Glycine max A0A0R0G0T0 (fructokinase)

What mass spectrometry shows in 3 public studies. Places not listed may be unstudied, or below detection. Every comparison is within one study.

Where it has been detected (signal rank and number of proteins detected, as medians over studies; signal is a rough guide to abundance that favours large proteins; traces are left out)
* seed  #1400 of 3500 (1 study)
* alternative protein food  #2600 of 4300 (1 study)
* leaf  #3600 of 7200 (1 study)